## Brain phospholipids in Cre-positive versus Cre-negative Plp1-iCKO-Myrf mice, 24 weeks after tamoxifen

Tamoxifen-induced loss of Myrf in mature oligodendrocytes of Cre-positive Plp1-iCKO-Myrf mice causes demyelination. New oligodendrocytes then remyelinate over the following months. This comparison of whole brains from Cre-positive and Cre-negative mice on control chow is taken 24 weeks after tamoxifen, late in the course.

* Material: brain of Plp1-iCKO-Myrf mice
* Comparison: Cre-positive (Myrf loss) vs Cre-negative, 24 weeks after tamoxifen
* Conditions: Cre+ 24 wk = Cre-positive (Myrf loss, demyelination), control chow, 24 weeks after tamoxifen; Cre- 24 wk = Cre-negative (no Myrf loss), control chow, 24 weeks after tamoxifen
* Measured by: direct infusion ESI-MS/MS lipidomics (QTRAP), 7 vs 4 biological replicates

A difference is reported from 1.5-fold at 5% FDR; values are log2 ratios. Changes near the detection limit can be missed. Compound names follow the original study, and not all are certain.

Of 261 compounds compared, none was higher and 22 lower in “Cre+ 24 wk” than in “Cre- 24 wk”.

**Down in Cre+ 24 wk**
PA 34:2: -2.6; PA 38:2: -2.1; PE O-38:3: -1.6; PA 36:2: -1.5; PE O-38:2: -1.4; PE O-40:3: -1.3; PA 34:1: -1.3; PS 38:1: -1.2; PE 40:2: -1.1; PE O-38:1: -1.1; PC O-38:2: -1.0; PE O-36:3: -0.9; PC O-40:2: -0.9; PE 38:2: -0.9; PE O-34:2: -0.8; PE O-36:2: -0.8; PE O-40:2: -0.7.
PE O-36:1: -0.7; PC O-34:2: -0.7; PS 42:9: -0.7; PS 38:2: -0.7; PE 38:1: -0.6.

All species that pass the test are lower, mostly PA species (PA 34:2, PA 38:2, PA 36:2) and ether-linked PE and PC species with one to three double bonds. These are the same lipid families that fall earlier in the model.